# ACO1 (Aconitase 1), Felis catus [M3VWD8]

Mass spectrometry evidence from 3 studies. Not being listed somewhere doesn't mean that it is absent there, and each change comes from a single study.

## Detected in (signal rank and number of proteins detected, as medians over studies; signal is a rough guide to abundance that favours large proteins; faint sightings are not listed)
- renal medulla — #43 of 2400 (1 study)
- renal cortex — #55 of 2600 (1 study)
- oocytes — #310 of 3200 (1 study)
- adipose tissue — #120 of 350 (1 study)
- connective tissue — #900 of 1800 (1 study)